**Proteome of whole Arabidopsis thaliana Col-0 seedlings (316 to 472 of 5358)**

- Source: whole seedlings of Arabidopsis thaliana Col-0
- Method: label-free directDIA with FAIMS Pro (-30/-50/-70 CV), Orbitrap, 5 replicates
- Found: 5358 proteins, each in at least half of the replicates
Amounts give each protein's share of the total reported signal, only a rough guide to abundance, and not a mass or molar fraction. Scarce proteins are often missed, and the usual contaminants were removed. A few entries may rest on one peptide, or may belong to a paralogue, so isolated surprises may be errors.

{"symbol": "FSD1", "protein id": "P21276", "name": "Superoxide dismutase [Fe] 1, chloroplastic", "share (%)": 0.054}
{"symbol": "At5g47360", "protein id": "Q9LVS3", "name": "Pentatricopeptide repeat-containing protein At5g47360", "share (%)": 0.054}
{"symbol": "AT5G36700.1", "protein id": "AT5G36700.1", "name": "2-phosphoglycolate phosphatase 1", "share (%)": 0.054}
{"symbol": "rpl2-A", "protein id": "P56791", "name": "Large ribosomal subunit protein uL2cz/uL2cy", "share (%)": 0.054}
{"symbol": "NDPK2", "protein id": "O64903", "name": "Nucleoside diphosphate kinase II, chloroplastic", "share (%)": 0.054}
{"symbol": "rps19", "protein id": "P56808", "name": "Small ribosomal subunit protein uS19c", "share (%)": 0.053}
{"symbol": "GDH2", "protein id": "Q38946", "name": "Glutamate dehydrogenase 2", "share (%)": 0.053}
{"symbol": "At1g09310", "protein id": "AT1G09310", "name": "plant/protein (Protein of unknown function%2C DUF538)", "share (%)": 0.053}
{"symbol": "WIN1", "protein id": "Q9M8M7", "name": "Acetylornithine aminotransferase, chloroplastic/mitochondrial", "share (%)": 0.053}
{"symbol": "HCF136", "protein id": "O82660", "name": "Photosystem II stability/assembly factor HCF136, chloroplastic", "share (%)": 0.052}
{"symbol": "PRS4", "protein id": "Q680A5", "name": "Ribose-phosphate pyrophosphokinase 4", "share (%)": 0.052}
{"symbol": "DGR2", "protein id": "Q94F20", "name": "Protein DUF642 L-GALACTONO-1,4-LACTONE-RESPONSIVE GENE 2", "share (%)": 0.052}
{"symbol": "RPL10", "protein id": "Q9FY50", "name": "Large ribosomal subunit protein uL10c", "share (%)": 0.052}
{"symbol": "CTIMC", "protein id": "P48491", "name": "Triosephosphate isomerase, cytosolic", "share (%)": 0.052}
{"symbol": "RPL15A/RPL15B", "protein id": "O23515", "name": "Large ribosomal subunit protein eL15z", "share (%)": 0.052}
{"symbol": "ALDH7B4", "protein id": "Q9SYG7", "name": "Aldehyde dehydrogenase family 7 member B4", "share (%)": 0.052}
{"symbol": "At1g07660", "protein id": "P59259", "name": "Histone H4", "share (%)": 0.052}
{"symbol": "RPL35A", "protein id": "Q9SF53", "name": "Large ribosomal subunit protein uL29z", "share (%)": 0.051}
{"symbol": "XYL1", "protein id": "Q9S7Y7", "name": "Alpha-xylosidase 1", "share (%)": 0.051}
{"symbol": "RPS25E", "protein id": "Q9T029", "name": "Small ribosomal subunit protein eS25w", "share (%)": 0.051}
{"symbol": "At5g14590", "protein id": "Q8LPJ5", "name": "Isocitrate dehydrogenase [NADP], chloroplastic/mitochondrial", "share (%)": 0.051}
{"symbol": "OASA1", "protein id": "P47998", "name": "Cysteine synthase 1", "share (%)": 0.051}
{"symbol": "RPL22C", "protein id": "Q9FE58", "name": "Large ribosomal subunit protein eL22y", "share (%)": 0.05}
{"symbol": "JAL35", "protein id": "O04309", "name": "Jacalin-related lectin 35", "share (%)": 0.05}
{"symbol": "HTR2/At5g65350", "protein id": "P59226", "name": "Histone H3.1", "share (%)": 0.05}
{"symbol": "PDIL2-1", "protein id": "O22263", "name": "Protein disulfide-isomerase like 2-1", "share (%)": 0.05}
{"symbol": "ALAAT1", "protein id": "F4I7I0", "name": "Alanine aminotransferase 1, mitochondrial", "share (%)": 0.05}
{"symbol": "GLYK", "protein id": "Q944I4", "name": "D-glycerate 3-kinase, chloroplastic", "share (%)": 0.05}
{"symbol": "PATL1", "protein id": "Q56WK6", "name": "Patellin-1", "share (%)": 0.049}
{"symbol": "atpF", "protein id": "P56759", "name": "ATP synthase subunit b, chloroplastic", "share (%)": 0.049}
{"symbol": "APS1", "protein id": "P55228", "name": "Glucose-1-phosphate adenylyltransferase small subunit, chloroplastic", "share (%)": 0.049}
{"symbol": "AT3G49830.1", "protein id": "AT3G49830.1", "name": "P-loop containing nucleoside triphosphate hydrolases superfamily protein", "share (%)": 0.049}
{"symbol": "RPL1", "protein id": "Q9LY66", "name": "Large ribosomal subunit protein uL1c", "share (%)": 0.049}
{"symbol": "AHA1", "protein id": "P20649", "name": "ATPase 1, plasma membrane-type", "share (%)": 0.049}
{"symbol": "STR9", "protein id": "O48529", "name": "Rhodanese-like domain-containing protein 9, chloroplastic", "share (%)": 0.048}
{"symbol": "At1g78830", "protein id": "Q9ZVA2", "name": "EP1-like glycoprotein 2", "share (%)": 0.048}
{"symbol": "AT5G26280", "protein id": "AT5G26280", "name": "TRAF-like family protein", "share (%)": 0.048}
{"symbol": "JAL34", "protein id": "O04310", "name": "Jacalin-related lectin 34", "share (%)": 0.048}
{"symbol": "TIP1-2", "protein id": "Q41963", "name": "Aquaporin TIP1-2", "share (%)": 0.048}
{"symbol": "CP33", "protein id": "Q39061", "name": "RNA-binding protein CP33, chloroplastic", "share (%)": 0.048}
{"symbol": "RPS16A", "protein id": "Q9SK22", "name": "Small ribosomal subunit protein uS9z", "share (%)": 0.048}
{"symbol": "OEP161", "protein id": "Q9ZV24", "name": "Outer envelope pore protein 16-1, chloroplastic", "share (%)": 0.047}
{"symbol": "MLP423", "protein id": "Q93VR4", "name": "MLP-like protein 423", "share (%)": 0.047}
{"symbol": "GLYR1", "protein id": "Q9LSV0", "name": "Glyoxylate/succinic semialdehyde reductase 1", "share (%)": 0.047}
{"symbol": "rps15", "protein id": "P56805", "name": "Small ribosomal subunit protein uS15c", "share (%)": 0.047}
{"symbol": "At3g24170", "protein id": "P48641", "name": "Glutathione reductase, cytosolic", "share (%)": 0.047}
{"symbol": "RPP2A", "protein id": "P51407", "name": "Large ribosomal subunit protein P2z", "share (%)": 0.047}
{"symbol": "APA1", "protein id": "O65390", "name": "Aspartic proteinase A1", "share (%)": 0.047}
{"symbol": "NIR1", "protein id": "Q39161", "name": "Ferredoxin--nitrite reductase, chloroplastic", "share (%)": 0.047}
{"symbol": "CDC48A", "protein id": "P54609", "name": "Cell division control protein 48 homolog A", "share (%)": 0.047}
{"symbol": "PGM2", "protein id": "Q9M9K1", "name": "Probable 2,3-bisphosphoglycerate-independent phosphoglycerate mutase 2", "share (%)": 0.047}
{"symbol": "GSTF8", "protein id": "Q96266", "name": "Glutathione S-transferase F8, chloroplastic", "share (%)": 0.046}
{"symbol": "At5g28840", "protein id": "Q93VR3", "name": "GDP-mannose 3,5-epimerase", "share (%)": 0.046}
{"symbol": "CPN60", "protein id": "P29197", "name": "Chaperonin CPN60, mitochondrial", "share (%)": 0.046}
{"symbol": "RPL28C", "protein id": "Q9M0E2", "name": "Large ribosomal subunit protein eL28y", "share (%)": 0.046}
{"symbol": "rpl14", "protein id": "P56792", "name": "Large ribosomal subunit protein uL14c", "share (%)": 0.046}
{"symbol": "PPC2", "protein id": "Q5GM68", "name": "Phosphoenolpyruvate carboxylase 2", "share (%)": 0.046}
{"symbol": "RPS23B", "protein id": "P49201", "name": "Small ribosomal subunit protein uS12y", "share (%)": 0.046}
{"symbol": "PAD1", "protein id": "P30186", "name": "Proteasome subunit alpha type-7-A", "share (%)": 0.046}
{"symbol": "PLAT1", "protein id": "O65660", "name": "PLAT domain-containing protein 1", "share (%)": 0.046}
{"symbol": "At5g06060", "protein id": "Q9LHT0", "name": "Tropinone reductase homolog At5g06060", "share (%)": 0.046}
{"symbol": "At2g22230", "protein id": "AT2G22230", "name": "Thioesterase superfamily protein", "share (%)": 0.045}
{"symbol": "RPS26B", "protein id": "Q8LPJ7", "name": "Small ribosomal subunit protein eS26z", "share (%)": 0.045}
{"symbol": "At4g15545", "protein id": "Q93W28", "name": "Uncharacterized protein At4g15545", "share (%)": 0.045}
{"symbol": "KTI5", "protein id": "Q9LMU2", "name": "Kunitz trypsin inhibitor 5", "share (%)": 0.045}
{"symbol": "AIR12", "protein id": "Q94BT2", "name": "Auxin-induced in root cultures protein 12", "share (%)": 0.045}
{"symbol": "DHAD", "protein id": "Q9LIR4", "name": "Dihydroxy-acid dehydratase, chloroplastic", "share (%)": 0.045}
{"symbol": "ALATS", "protein id": "P36428", "name": "Alanine--tRNA ligase", "share (%)": 0.045}
{"symbol": "CP29B", "protein id": "Q9ZUU4", "name": "RNA-binding protein CP29B, chloroplastic", "share (%)": 0.044}
{"symbol": "At1g09640", "protein id": "O04487", "name": "Probable elongation factor 1-gamma 1", "share (%)": 0.044}
{"symbol": "VDAC3", "protein id": "Q9SMX3", "name": "Mitochondrial outer membrane protein porin 3", "share (%)": 0.044}
{"symbol": "TRXM2", "protein id": "Q9SEU8", "name": "Thioredoxin M2, chloroplastic", "share (%)": 0.044}
{"symbol": "RPS11C", "protein id": "P42733", "name": "Small ribosomal subunit protein uS17x", "share (%)": 0.044}
{"symbol": "XTH4", "protein id": "Q39099", "name": "Xyloglucan endotransglucosylase/hydrolase protein 4", "share (%)": 0.044}
{"symbol": "LFNR1", "protein id": "Q9FKW6", "name": "Ferredoxin--NADP reductase, leaf isozyme 1, chloroplastic", "share (%)": 0.044}
{"symbol": "RPL26A", "protein id": "P51414", "name": "Large ribosomal subunit protein uL24z", "share (%)": 0.044}
{"symbol": "NTH1", "protein id": "Q9SIC4", "name": "Endonuclease III homolog 1, chloroplastic", "share (%)": 0.044}
{"symbol": "ACT7", "protein id": "P53492", "name": "Actin-7", "share (%)": 0.043}
{"symbol": "MPPbeta", "protein id": "Q42290", "name": "Probable mitochondrial-processing peptidase subunit beta, mitochondrial", "share (%)": 0.043}
{"symbol": "ADK2", "protein id": "Q9LZG0", "name": "Adenosine kinase 2", "share (%)": 0.043}
{"symbol": "SAM1", "protein id": "P23686", "name": "S-adenosylmethionine synthase 1", "share (%)": 0.043}
{"symbol": "STR4", "protein id": "Q9M158", "name": "Rhodanese-like domain-containing protein 4, chloroplastic", "share (%)": 0.043}
{"symbol": "DIT1", "protein id": "Q9LXV3", "name": "Dicarboxylate transporter 1, chloroplastic", "share (%)": 0.043}
{"symbol": "CRT1", "protein id": "O04151", "name": "Calreticulin-1", "share (%)": 0.043}
{"symbol": "At5g23250", "protein id": "Q8LAD2", "name": "Succinate--CoA ligase [ADP-forming] subunit alpha-2, mitochondrial", "share (%)": 0.043}
{"symbol": "At3g47070", "protein id": "AT3G47070", "name": "thylakoid soluble phosphoprotein", "share (%)": 0.043}
{"symbol": "FLU", "protein id": "Q940U6", "name": "Protein FLUORESCENT IN BLUE LIGHT, chloroplastic", "share (%)": 0.043}
{"symbol": "ALDH2B4", "protein id": "Q9SU63", "name": "Aldehyde dehydrogenase family 2 member B4, mitochondrial", "share (%)": 0.043}
{"symbol": "TUBB5", "protein id": "P29513", "name": "Tubulin beta-5 chain", "share (%)": 0.043}
{"symbol": "GSTU5", "protein id": "P46421", "name": "Glutathione S-transferase U5", "share (%)": 0.043}
{"symbol": "METK3", "protein id": "Q9SJL8", "name": "S-adenosylmethionine synthase 3", "share (%)": 0.042}
{"symbol": "rps12-A", "protein id": "P62126", "name": "Small ribosomal subunit protein uS12cz/uS12cy", "share (%)": 0.042}
{"symbol": "GPX6", "protein id": "O48646", "name": "Probable phospholipid hydroperoxide glutathione peroxidase 6, mitochondrial", "share (%)": 0.042}
{"symbol": "ATP4", "protein id": "Q04613", "name": "ATP synthase protein MI25", "share (%)": 0.042}
{"symbol": "RPS24A", "protein id": "Q9SS17", "name": "Small ribosomal subunit protein eS24z", "share (%)": 0.042}
{"symbol": "PSRP2", "protein id": "Q8VYM4", "name": "Small ribosomal subunit protein cS22", "share (%)": 0.042}
{"symbol": "RPL6", "protein id": "O23049", "name": "Large ribosomal subunit protein uL6c", "share (%)": 0.042}
{"symbol": "AT5G13420.1", "protein id": "AT5G13420.1", "name": "Aldolase-type TIM barrel family protein", "share (%)": 0.042}
{"symbol": "HSP90-2", "protein id": "P55737", "name": "Heat shock protein 90-2", "share (%)": 0.041}
{"symbol": "NSP1", "protein id": "Q9SDM9", "name": "Thiohydroximate-O-sulfate sulfur/sulfate-lyase (nitrile-forming) NSP1", "share (%)": 0.041}
{"symbol": "AT1G33590", "protein id": "AT1G33590", "name": "Leucine-rich repeat (LRR) family protein", "share (%)": 0.041}
{"symbol": "VTE3", "protein id": "Q9LY74", "name": "2-methyl-6-phytyl-1,4-hydroquinone methyltransferase, chloroplastic", "share (%)": 0.041}
{"symbol": "PBA1", "protein id": "Q8LD27", "name": "Proteasome subunit beta type-6", "share (%)": 0.041}
{"symbol": "AOR", "protein id": "Q9ZUC1", "name": "NADPH-dependent alkenal/one oxidoreductase, chloroplastic", "share (%)": 0.041}
{"symbol": "UGP2", "protein id": "Q9M9P3", "name": "UTP--glucose-1-phosphate uridylyltransferase 2", "share (%)": 0.041}
{"symbol": "GLX1", "protein id": "O65398", "name": "Lactoylglutathione lyase GLX1", "share (%)": 0.041}
{"symbol": "RPL17", "protein id": "Q9M385", "name": "Large ribosomal subunit protein bL17c", "share (%)": 0.041}
{"symbol": "At1g78850", "protein id": "Q9ZVA4", "name": "EP1-like glycoprotein 3", "share (%)": 0.041}
{"symbol": "RPL37AC", "protein id": "Q8RXU5", "name": "Large ribosomal subunit protein eL43y", "share (%)": 0.041}
{"symbol": "APT1", "protein id": "P31166", "name": "Adenine phosphoribosyltransferase 1, chloroplastic", "share (%)": 0.04}
{"symbol": "PER32", "protein id": "Q9LHB9", "name": "Peroxidase 32", "share (%)": 0.04}
{"symbol": "AED3", "protein id": "O04496", "name": "Aspartyl protease AED3", "share (%)": 0.04}
{"symbol": "At2g35410", "protein id": "AT2G35410", "name": "RNA-binding (RRM/RBD/RNP motifs) family protein", "share (%)": 0.04}
{"symbol": "At2g21250", "protein id": "AT2G21250", "name": "NAD(P)-linked oxidoreductase superfamily protein", "share (%)": 0.04}
{"symbol": "rps5", "protein id": "P93014", "name": "Small ribosomal subunit protein uS5c", "share (%)": 0.04}
{"symbol": "PDX11", "protein id": "O80448", "name": "Pyridoxal 5'-phosphate synthase subunit PDX1.1", "share (%)": 0.04}
{"symbol": "RPL4", "protein id": "O50061", "name": "Large ribosomal subunit protein uL4c", "share (%)": 0.04}
{"symbol": "At3g13930", "protein id": "Q8RWN9", "name": "Dihydrolipoyllysine-residue acetyltransferase component 2 of pyruvate dehydrogenase complex, mitochondrial", "share (%)": 0.04}
{"symbol": "OSCA3.1", "protein id": "Q9C8G5", "name": "Hyperosmolality-gated Ca2+ permeable channel 3.1", "share (%)": 0.04}
{"symbol": "PPD5", "protein id": "P82715", "name": "PsbP domain-containing protein 5, chloroplastic", "share (%)": 0.04}
{"symbol": "PGMP", "protein id": "Q9SCY0", "name": "Phosphoglucomutase, chloroplastic", "share (%)": 0.039}
{"symbol": "NAD7", "protein id": "P93306", "name": "NADH dehydrogenase [ubiquinone] iron-sulfur protein 2", "share (%)": 0.039}
{"symbol": "At3g15360", "protein id": "Q9SEU6", "name": "Thioredoxin M4, chloroplastic", "share (%)": 0.039}
{"symbol": "RPS20A", "protein id": "P49200", "name": "Small ribosomal subunit protein uS10z/uS10x", "share (%)": 0.039}
{"symbol": "RPL4D", "protein id": "P49691", "name": "Large ribosomal subunit protein uL4y", "share (%)": 0.039}
{"symbol": "At4g34450", "protein id": "Q0WW26", "name": "Coatomer subunit gamma", "share (%)": 0.039}
{"symbol": "AT5G11200", "protein id": "AT5G11200", "name": "DEAD/DEAH box RNA helicase family protein", "share (%)": 0.039}
{"symbol": "RPS28C", "protein id": "P34789", "name": "Small ribosomal subunit protein eS28x", "share (%)": 0.039}
{"symbol": "LAP1", "protein id": "P30184", "name": "Leucine aminopeptidase 1", "share (%)": 0.039}
{"symbol": "At1g29670", "protein id": "Q9C7N4", "name": "GDSL esterase/lipase At1g29670", "share (%)": 0.039}
{"symbol": "SDH", "protein id": "Q9FJ95", "name": "Sorbitol dehydrogenase", "share (%)": 0.038}
{"symbol": "RPS10A", "protein id": "Q9SW09", "name": "Small ribosomal subunit protein eS10z", "share (%)": 0.038}
{"symbol": "GRF7", "protein id": "Q96300", "name": "14-3-3-like protein GF14 nu", "share (%)": 0.038}
{"symbol": "At2g20420", "protein id": "O82662", "name": "Succinate--CoA ligase [ADP-forming] subunit beta, mitochondrial", "share (%)": 0.038}
{"symbol": "FBA5", "protein id": "O65581", "name": "Fructose-bisphosphate aldolase 5, cytosolic", "share (%)": 0.038}
{"symbol": "GRF2", "protein id": "Q01525", "name": "14-3-3-like protein GF14 omega", "share (%)": 0.038}
{"symbol": "IIL1", "protein id": "Q94AR8", "name": "3-isopropylmalate dehydratase large subunit, chloroplastic", "share (%)": 0.038}
{"symbol": "FOLD2", "protein id": "Q9LHH7", "name": "Bifunctional protein FolD 2", "share (%)": 0.038}
{"symbol": "IMDH1", "protein id": "Q9FMT1", "name": "3-isopropylmalate dehydrogenase 1, chloroplastic", "share (%)": 0.038}
{"symbol": "SBE2.2", "protein id": "Q9LZS3", "name": "1,4-alpha-glucan-branching enzyme 2-2, chloroplastic/amyloplastic", "share (%)": 0.038}
{"symbol": "SHM4", "protein id": "O23254", "name": "Serine hydroxymethyltransferase 4", "share (%)": 0.038}
{"symbol": "At4g17560", "protein id": "Q8W463", "name": "Large ribosomal subunit protein bL19cz", "share (%)": 0.038}
{"symbol": "At5g02240", "protein id": "Q94EG6", "name": "Uncharacterized protein At5g02240", "share (%)": 0.038}
{"symbol": "DIM", "protein id": "Q39085", "name": "Delta(24)-sterol reductase", "share (%)": 0.037}
{"symbol": "MDAR5", "protein id": "P92947", "name": "Monodehydroascorbate reductase, chloroplastic/mitochondrial", "share (%)": 0.037}
{"symbol": "VHA-C", "protein id": "Q9SDS7", "name": "V-type proton ATPase subunit C", "share (%)": 0.037}
{"symbol": "CBBY", "protein id": "Q94K71", "name": "CBBY-like protein", "share (%)": 0.037}
{"symbol": "PER12", "protein id": "Q96520", "name": "Peroxidase 12", "share (%)": 0.037}
{"symbol": "PAL1", "protein id": "P35510", "name": "Phenylalanine ammonia-lyase 1", "share (%)": 0.037}
{"symbol": "RPS7B", "protein id": "Q9M885", "name": "Small ribosomal subunit protein eS7y", "share (%)": 0.037}
{"symbol": "YMF19", "protein id": "P93303", "name": "ATP synthase protein YMF19", "share (%)": 0.037}
{"symbol": "BGLU44", "protein id": "Q9LV33", "name": "Beta-glucosidase 44", "share (%)": 0.037}
{"symbol": "CYP74A", "protein id": "Q96242", "name": "Allene oxide synthase, chloroplastic", "share (%)": 0.037}
{"symbol": "ATPC", "protein id": "Q96250", "name": "ATP synthase subunit gamma, mitochondrial", "share (%)": 0.037}
{"symbol": "NMT2", "protein id": "Q944H0", "name": "Phosphoethanolamine N-methyltransferase 2", "share (%)": 0.036}
{"symbol": "AT5G08050.1", "protein id": "AT5G08050.1", "name": "wiskott-aldrich syndrome family protein%2C putative (DUF1118)", "share (%)": 0.036}
{"symbol": "AT1G45201.1", "protein id": "AT1G45201.1", "name": "triacylglycerol lipase-like 1", "share (%)": 0.036}